**Saccharomyces cerevisiae MRPL39 – Large ribosomal subunit protein bL33m [P36533]**

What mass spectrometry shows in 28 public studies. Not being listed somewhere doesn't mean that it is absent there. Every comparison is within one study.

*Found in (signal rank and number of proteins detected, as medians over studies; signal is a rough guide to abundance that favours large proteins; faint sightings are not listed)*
cultured cells	#1800 of 3900 (21 studies, middle half 1200 to 2200)

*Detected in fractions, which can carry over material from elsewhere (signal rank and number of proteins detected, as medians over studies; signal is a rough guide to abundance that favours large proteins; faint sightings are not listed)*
cultured cells, mitochondria	#280 of 2800 (3 studies, 210 to 300)
cultured cells, nucleus	#720 of 3300 (1 study)

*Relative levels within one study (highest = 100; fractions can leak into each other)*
fractions of cultured cells: 3,000 g pellet 100, 1,000 g pellet 97, 6,000 g pellet 30

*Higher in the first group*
whole cells of Saccharomyces cerevisiae strain BY4741 | oleate vs glucose as carbon source | 1.6-fold (n=4)

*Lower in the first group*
Saccharomyces cerevisiae chemostat cultures at dilution rate 0.2 per hour | nitrogen limitation (C/N 50) vs carbon limitation | 1.6-fold (n=2)
diploid SK1 budding yeast cells | 5 h vs 0 h in sporulation medium | 1.6-fold (n=3)
diploid SK1 budding yeast cells | 10 h vs 0 h in sporulation medium | 2.4-fold (n=3)
clarified lysate of Saccharomyces cerevisiae BY4742 cells from log-phase culture | desiccated and rehydrated soluble fraction vs total lysate | 2-fold (n=3)

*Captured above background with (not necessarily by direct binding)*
anti-HA pull-downs from Saccharomyces cerevisiae cell lysates | HA-PUB1 WT pull-down vs background control pull-down | 4.4-fold (n=5)
anti-FLAG pull-downs from Saccharomyces cerevisiae cells | FLAG-tagged Jlp2 pull-down vs HA-tagged Jlp2 control | 19-fold (n=4)
anti-HA immunoprecipitates from isolated mitochondria of Saccharomyces cerevisiae | Aim11-HA pull-down vs empty vector | quantified only in Aim11-HA (n=2)